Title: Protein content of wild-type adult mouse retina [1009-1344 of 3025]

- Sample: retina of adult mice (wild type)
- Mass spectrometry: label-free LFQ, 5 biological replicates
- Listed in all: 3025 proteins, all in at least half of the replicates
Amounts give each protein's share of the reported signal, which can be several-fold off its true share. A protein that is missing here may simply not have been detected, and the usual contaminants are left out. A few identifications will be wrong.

Beta-crystallin A2 (Cryba2): 110 ppm; Synaptoporin (Synpr): 110 ppm; Cone-rod homeobox protein (Crx): 110 ppm; Sterol carrier protein 2 (Scp2): 110 ppm; Beta-arrestin-1 (Arrb1): 110 ppm; THUMP domain-containing protein 1 (Thumpd1): 110 ppm; DnaJ homolog subfamily A member 1 (Dnaja1): 110 ppm; Visinin-like protein 1 (Vsnl1): 110 ppm; Glutathione hydrolase 7 (Ggt7): 110 ppm; E3 ubiquitin-protein ligase HUWE1 (Huwe1): 110 ppm; Peroxiredoxin-4 (Prdx4): 110 ppm; Cell division control protein 42 homolog (Cdc42): 110 ppm.
Peptidyl-prolyl cis-trans isomerase FKBP8 (Fkbp8): 110 ppm; Charged multivesicular body protein 4b (Chmp4b): 110 ppm; Calbindin (Calb1): 110 ppm; EH domain-containing protein 3 (Ehd3): 110 ppm; NADH-cytochrome b5 reductase 3 (Cyb5r3): 110 ppm; Constitutive coactivator of PPAR-gamma-like protein 1 (FAM120A): 110 ppm; Nectin-1 (Nectin1): 110 ppm; Actin-related protein 2/3 complex subunit 3 (Arpc3): 110 ppm; Aldehyde dehydrogenase, mitochondrial (Aldh2): 110 ppm; Kinesin heavy chain isoform 5C (Kif5c): 110 ppm; Nucleolar protein 56 (Nop56): 110 ppm; Neurabin-2 (Ppp1r9b): 110 ppm.
Coiled-coil-helix-coiled-coil-helix domain-containing protein 2 (Chchd2): 110 ppm; Protein Red (Ik): 110 ppm; Phosphatidylinositol 5-phosphate 4-kinase type-2 beta (Pip4k2b): 110 ppm; Inosine triphosphate pyrophosphatase (Itpa): 110 ppm; Histone deacetylase complex subunit SAP18 (Sap18): 110 ppm; Ras-related protein Rap-1b (Rap1b): 110 ppm; Drebrin (Dbn1): 110 ppm; Phosphoribosyl pyrophosphate synthase-associated protein 2 (Prpsap2): 110 ppm; Transcription factor BTF3 homolog 4 (Btf3l4): 110 ppm; NAD(P)H-hydrate epimerase (Naxe): 110 ppm; Sodium-coupled neutral amino acid transporter 3 (Slc38a3): 110 ppm; 26S proteasome non-ATPase regulatory subunit 13 (Psmd13): 110 ppm.
Serine/threonine-protein phosphatase 2A catalytic subunit beta isoform (Ppp2cb): 110 ppm; Protein phosphatase 3 catalytic subunit alpha (Ppp3ca): 110 ppm; Casein kinase II subunit beta (Csnk2b): 110 ppm; Eukaryotic peptide chain release factor GTP-binding subunit ERF3A (Gspt1/Gspt2): 110 ppm; Splicing factor 3A subunit 2 (Sf3a2): 110 ppm; Mitogen-activated protein kinase 3 (Mapk3): 110 ppm; Small ribosomal subunit protein eS26 (Rps26): 110 ppm; Nucleoside diphosphate kinase B (Nme2): 110 ppm; Small ribosomal subunit protein RACK1 (Rack1): 110 ppm; Tripartite motif-containing protein 2 (Trim2): 110 ppm; Reticulocalbin-1 (Rcn1): 110 ppm; CCA tRNA nucleotidyltransferase 1, mitochondrial (Trnt1): 110 ppm.
Mitochondrial import inner membrane translocase subunit TIM44 (Timm44): 110 ppm; DnaJ homolog subfamily C member 9 (Dnajc9): 110 ppm; Guanine nucleotide-binding protein G(q) subunit alpha (Gnaq): 110 ppm; RNA 3'-terminal phosphate cyclase (RtcA): 110 ppm; Thymocyte nuclear protein 1 (Thyn1): 110 ppm; 3-hydroxyacyl-CoA dehydrogenase type-2 (Hsd17b10): 110 ppm; 26S proteasome non-ATPase regulatory subunit 7 (Psmd7): 110 ppm; 26S proteasome non-ATPase regulatory subunit 3 (Psmd3): 110 ppm; ATPase GET3 (Get3): 100 ppm; Cysteine-rich protein 2 (Crip2): 100 ppm; Coronin-1B (Coro1b): 100 ppm; NADH dehydrogenase [ubiquinone] 1 beta subcomplex subunit 3 (Ndufb3): 100 ppm.
Alpha-ketoglutarate dehydrogenase component 4 (Kgd4): 100 ppm; Branched-chain-amino-acid aminotransferase, cytosolic (Bcat1): 100 ppm; Apoptosis-inducing factor 1, mitochondrial (Aifm1): 100 ppm; Peroxiredoxin-like 2A (Prxl2a): 100 ppm; Eukaryotic translation initiation factor 2 subunit 1 (Eif2s1): 100 ppm; Talin-1 (Tln1): 100 ppm; UBX domain-containing protein 1 (Ubxn1): 100 ppm; Pre-mRNA-splicing factor SPF27 (Bcas2): 100 ppm; Enoyl-CoA delta isomerase 1, mitochondrial (Eci1): 100 ppm; MICOS complex subunit Mic27 (Apool): 100 ppm; Adenosine kinase (Adk): 100 ppm; Protein phosphatase 1B (Ppm1b): 100 ppm.
Small ribosomal subunit protein eS27 (Rps27): 100 ppm; Serine hydrolase RBBP9 (Rbbp9): 100 ppm; Sideroflexin-1 (Sfxn1): 100 ppm; Alpha-actinin-1 (Actn1): 100 ppm; ATP-dependent RNA helicase DDX19A (Ddx19a): 100 ppm; Leucine-rich PPR motif-containing protein, mitochondrial (Lrpprc): 100 ppm; Endophilin-B2 (Sh3glb2): 100 ppm; Coatomer subunit alpha (Copa): 100 ppm; MICOS complex subunit MIC13 (Micos13): 100 ppm; Adaptin ear-binding coat-associated protein 1 (Necap1): 100 ppm; Acyl-coenzyme A thioesterase 13 (Acot13): 100 ppm; Epsin-1 (Epn1): 100 ppm.
U6 snRNA-associated Sm-like protein LSm8 (Lsm8): 100 ppm; Stomatin-like protein 2, mitochondrial (Stoml2): 100 ppm; Eukaryotic translation initiation factor 2 subunit 2 (Eif2s2): 100 ppm; Sperm-associated antigen 7 (Spag7): 100 ppm; Protein transport protein Sec31A (Sec31a): 100 ppm; Protein SGT1 homolog (Sugt1): 100 ppm; Catenin alpha-2 (Ctnna2): 99 ppm; Phospholysine phosphohistidine inorganic pyrophosphate phosphatase (Lhpp): 99 ppm; DCC-interacting protein 13-alpha (Appl1): 99 ppm; Trans-1,2-dihydrobenzene-1,2-diol dehydrogenase (Dhdh): 99 ppm; Matrix-remodeling-associated protein 7 (Mxra7): 98 ppm; Small ribosomal subunit protein uS14 (Rps29): 98 ppm.
Sorting nexin-12 (Snx12): 98 ppm; Kinesin light chain 1 (Klc1): 98 ppm; Ubiquitin-conjugating enzyme E2 variant 1 (Ube2v1): 98 ppm; Synaptic vesicle membrane protein VAT-1 homolog (Vat1): 97 ppm; Neuronal growth regulator 1 (Negr1): 97 ppm; Methionine--tRNA ligase, cytoplasmic (Mars1): 97 ppm; Anamorsin (Ciapin1): 97 ppm; Ribonuclease inhibitor (Rnh1): 97 ppm; Ubiquitin-associated protein 2-like (Ubap2l): 97 ppm; Bifunctional polynucleotide phosphatase/kinase (Pnkp): 96 ppm; Protein NDRG3 (Ndrg3): 96 ppm; NHP2-like protein 1 (Snu13): 96 ppm.
E3 ubiquitin-protein ligase NEDD4 (Nedd4): 96 ppm; U2 small nuclear ribonucleoprotein B'' (Snrpb2): 96 ppm; Peptidyl-prolyl cis-trans isomerase FKBP2 (Fkbp2): 96 ppm; Large ribosomal subunit protein eL38 (Rpl38): 96 ppm; Ras GTPase-activating protein-binding protein 1 (G3bp1): 96 ppm; Alpha-endosulfine (Ensa): 95 ppm; Cytoskeleton-associated protein 5 (Ckap5): 95 ppm; Aldehyde dehydrogenase family 3 member A2 (Aldh3a2): 95 ppm; Mitochondrial import inner membrane translocase subunit Tim13 (Timm13): 95 ppm; S-adenosylmethionine synthase isoform type-2 (Mat2a): 95 ppm; Microtubule-associated protein RP/EB family member 1 (Mapre1): 95 ppm; Protein NipSnap homolog 1 (Nipsnap1): 95 ppm.
Splicing factor 3B subunit 4 (Sf3b4): 94 ppm; Tropomyosin alpha-3 chain (Tpm3): 93 ppm; Glycogen synthase kinase-3 beta (Gsk3b): 93 ppm; E3 SUMO-protein ligase RanBP2 (Ranbp2): 93 ppm; Guanine nucleotide-binding protein G(I)/G(S)/G(O) subunit gamma-T2 (Gngt2): 93 ppm; U2 small nuclear ribonucleoprotein A' (Snrpa1): 93 ppm; Complex I assembly factor ACAD9, mitochondrial (Acad9): 92 ppm; Retinal rod rhodopsin-sensitive cGMP 3',5'-cyclic phosphodiesterase subunit delta (Pde6d): 92 ppm; Isoleucine--tRNA ligase, mitochondrial (Iars2): 92 ppm; Interphotoreceptor matrix proteoglycan 2 (Impg2): 92 ppm; Histone-binding protein RBBP7 (Rbbp7): 92 ppm; GTP:AMP phosphotransferase AK3, mitochondrial (Ak3): 92 ppm.
Ras-related protein Ral-B (Ralb): 92 ppm; PEST proteolytic signal-containing nuclear protein (Pcnp): 92 ppm; 26S proteasome non-ATPase regulatory subunit 5 (Psmd5): 92 ppm; Histone H2B type 1-F/J/L (H2bc7/Hist1h2bp/H2bc12/…): 92 ppm; Nucleolar protein 58 (Nop58): 92 ppm; Platelet-activating factor acetylhydrolase IB subunit beta (Pafah1b1): 91 ppm; Cleavage and polyadenylation specificity factor subunit 5 (Nudt21): 91 ppm; Phosphofurin acidic cluster sorting protein 1 (Pacs1): 91 ppm; Eukaryotic translation initiation factor 1A, X-chromosomal (Eif1ax): 91 ppm; Protein argonaute-2 (Ago2): 91 ppm; Double-strand-break repair protein rad21 homolog (Rad21): 91 ppm; DNA-directed RNA polymerase II subunit RPB1 (Polr2a): 91 ppm.
cAMP-dependent protein kinase type II-beta regulatory subunit (Prkar2b): 90 ppm; Beta-adducin (Add2): 90 ppm; C-1-tetrahydrofolate synthase, cytoplasmic (Mthfd1): 90 ppm; Gelsolin (Gsn): 89 ppm; Mitochondrial pyruvate carrier 2 (Mpc2): 89 ppm; Outer mitochondrial transmembrane helix translocase (Atad1): 89 ppm; Flap endonuclease 1 (Fen1): 89 ppm; Importin subunit alpha-1 (Kpna2): 89 ppm; Proteasome subunit beta type-4 (Psmb4): 89 ppm; GRIP1-associated protein 1 (Gripap1): 88 ppm; Ras-related protein Rab-10 (Rab10): 88 ppm; Large ribosomal subunit protein eL36 (Rpl36): 88 ppm.
Guanine nucleotide-binding protein G(I)/G(S)/G(O) subunit gamma-13 (Gng13): 88 ppm; Enoyl-[acyl-carrier-protein] reductase, mitochondrial (Mecr): 88 ppm; Protein IMPACT (Impact): 88 ppm; Translin (Tsn): 88 ppm; Transthyretin (Ttr): 87 ppm; U2 snRNP-associated SURP motif-containing protein (U2surp): 87 ppm; Secernin-3 (Scrn3): 87 ppm; Dolichyl-diphosphooligosaccharide--protein glycosyltransferase subunit 2 (Rpn2): 87 ppm; U6 snRNA-associated Sm-like protein LSm6 (Lsm6): 87 ppm; Ubiquitin carboxyl-terminal hydrolase 7 (Usp7): 87 ppm; SUMO-conjugating enzyme UBC9 (Ube2i): 86 ppm; Dolichyl-diphosphooligosaccharide--protein glycosyltransferase 48 kDa subunit (Ddost): 86 ppm.
Ubiquilin-2 (Ubqln2): 86 ppm; Proteasome subunit alpha type-3 (Psma3): 85 ppm; Mitochondrial Rho GTPase 2 (Rhot2): 85 ppm; SAFB-like transcription modulator (Sltm): 84 ppm; Protein phosphatase 1E (Ppm1e): 84 ppm; Tyrosine-protein kinase BAZ1B (Baz1b): 84 ppm; mRNA cap guanine-N(7) methyltransferase (Rnmt): 84 ppm; N-acetylneuraminate-9-phosphate synthase (Nans): 84 ppm; Saccharopine dehydrogenase-like oxidoreductase (Sccpdh): 84 ppm; Nucleolar RNA helicase 2 (Ddx21): 83 ppm; UTP--glucose-1-phosphate uridylyltransferase (Ugp2): 83 ppm; Myosin regulatory light chain 12B (Myl12b/Myl9): 83 ppm.
Single-stranded DNA-binding protein, mitochondrial (Ssbp1): 83 ppm; NAD kinase 2, mitochondrial (Nadk2): 83 ppm; RNA-binding motif protein, X chromosome (Rbmx): 83 ppm; Laminin subunit gamma-1 (Lamc1): 83 ppm; cAMP-dependent protein kinase catalytic subunit alpha (Prkaca): 82 ppm; Adenylosuccinate synthetase isozyme 1 (Adss1): 82 ppm; Sorbin and SH3 domain-containing protein 2 (Sorbs2): 82 ppm; Large ribosomal subunit protein eL34 (Rpl34): 82 ppm; ATP-dependent (S)-NAD(P)H-hydrate dehydratase (Naxd): 82 ppm; Tropomyosin alpha-4 chain (Tpm4): 82 ppm; Sorting nexin-3 (Snx3): 82 ppm; Fatty acid-binding protein 5 (Fabp5): 81 ppm.
General transcription factor IIF subunit 2 (Gtf2f2): 81 ppm; RNA-binding protein FXR1 (Fxr1): 81 ppm; Prostaglandin E synthase 2 (Ptges2): 81 ppm; PDZ and LIM domain protein 5 (Pdlim5): 81 ppm; Phytanoyl-CoA hydroxylase-interacting protein-like (Phyhipl): 80 ppm; Cleavage and polyadenylation specificity factor subunit 7 (Cpsf7): 80 ppm; Cdc42 effector protein 4 (Cdc42ep4): 80 ppm; Inositol polyphosphate 1-phosphatase (Inpp1): 80 ppm; Pre-mRNA-processing factor 6 (Prpf6): 80 ppm; Tight junction protein 2 (Tjp2): 80 ppm; Cleavage stimulation factor subunit 2 tau variant (Cstf2t): 80 ppm; Alanyl-tRNA editing protein Aarsd1 (Aarsd1): 80 ppm.
Nucleobindin-1 (Nucb1): 79 ppm; Glutamate decarboxylase 1 (Gad1): 79 ppm; Transcription factor BTF3 (Btf3): 79 ppm; Ataxin-2-like protein (Atxn2l): 78 ppm; Proteasome subunit beta type-6 (Psmb6): 78 ppm; Glycerol-3-phosphate phosphatase (Pgp): 78 ppm; COP9 signalosome complex subunit 3 (Cops3): 78 ppm; Ribosomal L1 domain-containing protein 1 (Rsl1d1): 78 ppm; Guanine nucleotide-binding protein G(I)/G(S)/G(O) subunit gamma-3 (Gng3): 78 ppm; Glutaredoxin-3 (Glrx3): 78 ppm; C-terminal-binding protein 1 (Ctbp1): 78 ppm; Galectin-1 (Lgals1): 77 ppm.
Beta-crystallin B3 (Crybb3): 77 ppm; Neurexin-3 (Nrxn3): 77 ppm; Protein CDV3 (Cdv3): 77 ppm; Neural cell adhesion molecule 2 (Ncam2): 77 ppm; MICOS complex subunit Mic25 (Chchd6): 77 ppm; Oxaloacetate tautomerase Fahd2a, mitochondrial (Fahd2a): 77 ppm; Aflatoxin B1 aldehyde reductase member 2 (Akr7a2): 77 ppm; Nucleolar transcription factor 1 (Ubtf): 77 ppm; Very long-chain specific acyl-CoA dehydrogenase, mitochondrial (Acadvl): 77 ppm; Neurofilament medium polypeptide (Nefm): 77 ppm; Tumor susceptibility gene 101 protein (Tsg101): 77 ppm; Barrier-to-autointegration factor (Banf1): 76 ppm.
SH3-containing GRB2-like protein 3-interacting protein 1 (Sgip1): 76 ppm; Synapsin-2 (Syn2): 76 ppm; Small ribosomal subunit protein uS5m (Mrps5): 76 ppm; Activity-dependent neuroprotector homeobox protein (Adnp): 76 ppm; Splicing regulator ARVCF (Arvcf): 76 ppm; Radixin (Rdx): 75 ppm; Selenoprotein H (Selenoh): 75 ppm; Ras-related protein Rab-3C (Rab3c): 75 ppm; Phosphatidylinositol 4-phosphate 5-kinase type-1 gamma (Pip5k1c): 75 ppm; Adenosine 5'-monophosphoramidase HINT2 (Hint2): 75 ppm; Nuclear inhibitor of protein phosphatase 1 (Ppp1r8): 75 ppm; 3-mercaptopyruvate sulfurtransferase (Mpst): 75 ppm.
Eukaryotic translation initiation factor 4 gamma 1 (Eif4g1): 75 ppm; Spliceosome associated factor 3, U4/U6 recycling protein (Sart3): 75 ppm; Cytosol aminopeptidase (Lap3): 75 ppm; Endoplasmic reticulum resident protein 29 (Erp29): 75 ppm; Trifunctional purine biosynthetic protein adenosine-3 (Gart): 75 ppm; COP9 signalosome complex subunit 7a (Cops7a): 74 ppm; Fatty acid CoA ligase Acsl3 (Acsl3): 74 ppm; Signal transducing adapter molecule 1 (Stam): 74 ppm; Glutathione reductase, mitochondrial (Gsr): 74 ppm; Sorting and assembly machinery component 50 homolog (Samm50): 74 ppm; NADPH--cytochrome P450 reductase (Por): 73 ppm; Transformer-2 protein homolog alpha (Tra2a): 73 ppm.
Alpha-2-macroglobulin receptor-associated protein (Lrpap1): 73 ppm; Thioredoxin, mitochondrial (Txn2): 73 ppm; 1,5-anhydro-D-fructose reductase (Akr1e2): 73 ppm; Toll-interacting protein (Tollip): 73 ppm; Glutathione S-transferase theta-1 (Gstt1): 73 ppm; Pyridoxal phosphate homeostasis protein (Plpbp): 73 ppm; Lysine--tRNA ligase (Kars1): 73 ppm; Poly [ADP-ribose] polymerase 1 (Parp1): 73 ppm; Isocitrate dehydrogenase [NADP], mitochondrial (Idh2): 73 ppm; UBX domain-containing protein 6 (Ubxn6): 72 ppm; Coiled-coil domain-containing protein 177 (Ccdc177): 72 ppm; BOS complex subunit NOMO1 (Nomo1): 72 ppm.
Intersectin-1 (Itsn1): 72 ppm; Low molecular weight phosphotyrosine protein phosphatase (Acp1): 72 ppm; Large ribosomal subunit protein eL20 (Rpl18a): 72 ppm; Sister chromatid cohesion protein PDS5 homolog B (Pds5b): 72 ppm; Cellular retinoic acid-binding protein 1 (Crabp1): 72 ppm; F-actin-capping protein subunit alpha-1 (Capza1): 72 ppm; Threonine--tRNA ligase 1, cytoplasmic (Tars1): 72 ppm; Guanine nucleotide-binding protein G(I)/G(S)/G(O) subunit gamma-2 (Gng2): 72 ppm; Cofilin-2 (Cfl2): 71 ppm; Septin-4 (Septin4): 71 ppm; Protein canopy homolog 2 (Cnpy2): 71 ppm; NADH dehydrogenase [ubiquinone] 1 beta subcomplex subunit 11, mitochondrial (Ndufb11): 71 ppm.
Nuclear transport factor 2 (Nutf2): 71 ppm; RNA-binding protein Ro60 (RO60): 71 ppm; Death-inducer obliterator 1 (Dido1): 71 ppm; Prefoldin subunit 2 (Pfdn2): 70 ppm; 26S proteasome non-ATPase regulatory subunit 6 (Psmd6): 70 ppm; Regulator of G-protein signaling 6 (Rgs6): 70 ppm; Protein kinase C beta type (Prkcb): 70 ppm; Growth factor receptor-bound protein 2 (Grb2): 70 ppm; SWI/SNF-related matrix-associated actin-dependent regulator of chromatin subfamily E member 1 (Smarce1): 70 ppm; Coatomer subunit beta (Copb1): 70 ppm; Voltage-dependent calcium channel subunit alpha-2/delta-2 (Cacna2d2): 70 ppm; Ras-related protein Rab-5C (Rab5c): 70 ppm.
SWI/SNF-related matrix-associated actin-dependent regulator of chromatin subfamily A member 2 (Smarca2): 70 ppm; Treacle protein (Tcof1): 69 ppm; Telomeric repeat-binding factor 2-interacting protein 1 (Terf2ip): 69 ppm; Twinfilin-1 (Twf1): 69 ppm; Vacuolar protein sorting-associated protein 35 (Vps35): 69 ppm; Serine/threonine-protein phosphatase 2A activator (Ptpa): 69 ppm; SEC23-interacting protein (Sec23ip): 69 ppm; Unconventional myosin-XVIIIa (Myo18a): 69 ppm; Palmitoyl-protein thioesterase ABHD10, mitochondrial (Abhd10): 69 ppm; Proteasome activator complex subunit 1 (Psme1): 69 ppm; U4/U6 small nuclear ribonucleoprotein Prp31 (Prpf31): 69 ppm; Spermine synthase (Sms): 69 ppm.
Prosaposin (Psap): 69 ppm; ELAV-like protein 3 (Elavl3): 68 ppm; Sodium/potassium-transporting ATPase subunit alpha-2 (Atp1a2): 68 ppm; Solute carrier family 2, facilitated glucose transporter member 3 (Slc2a3): 68 ppm; Dual specificity protein phosphatase 3 (Dusp3): 68 ppm; Bromodomain-containing protein 3 (Brd3): 68 ppm; Receptor-type tyrosine-protein phosphatase zeta (Ptprz1): 68 ppm; Protein LYRIC (Mtdh): 68 ppm; Golgi reassembly-stacking protein 2 (Gorasp2): 68 ppm; Zinc finger CCCH domain-containing protein 4 (Zc3h4): 68 ppm; Xaa-Pro aminopeptidase 1 (Xpnpep1): 68 ppm; Endothelial differentiation-related factor 1 (Edf1): 68 ppm.
WD repeat-containing protein 7 (Wdr7): 68 ppm; SH3 domain-binding glutamic acid-rich-like protein 3 (Sh3bgrl3): 68 ppm; APC membrane recruitment protein 2 (Amer2): 68 ppm; NADH dehydrogenase [ubiquinone] 1 beta subcomplex subunit 6 (Ndufb6): 67 ppm; Ubiquitin carboxyl-terminal hydrolase isozyme L3 (Uchl3): 67 ppm; WW domain-binding protein 11 (Wbp11): 67 ppm; Cytochrome c oxidase copper chaperone (Cox17): 67 ppm; Kinesin-like protein KIF2A (Kif2a): 67 ppm; Arginine--tRNA ligase, cytoplasmic (Rars1): 67 ppm; ADP-ribosylhydrolase ARH3 (Adprs): 67 ppm; Spermatid perinuclear RNA-binding protein (Strbp): 67 ppm; Ubiquitin-like FUBI-ribosomal protein eS30 fusion protein (Fau): 67 ppm.
Serine/arginine repetitive matrix protein 1 (Srrm1): 66 ppm; Bifunctional phosphoribosylaminoimidazole carboxylase/phosphoribosylaminoimidazole succinocarboxamide synthetase (Paics): 66 ppm; NADH dehydrogenase [ubiquinone] 1 beta subcomplex subunit 5, mitochondrial (Ndufb5): 66 ppm; Tubulin-specific chaperone A (Tbca): 66 ppm; Glucose 1,6-bisphosphate synthase (Pgm2l1): 66 ppm; Enolase-phosphatase E1 (Enoph1): 66 ppm; Sodium/calcium exchanger 1 (Slc8a1): 66 ppm; U4/U6.U5 tri-snRNP-associated protein 1 (Sart1): 66 ppm; Voltage-dependent calcium channel subunit alpha-2/delta-1 (Cacna2d1): 66 ppm; Cytochrome b-c1 complex subunit 9 (Uqcr10): 66 ppm; Small ubiquitin-related modifier 1 (Sumo1): 66 ppm; Elongation factor Ts, mitochondrial (Tsfm): 66 ppm.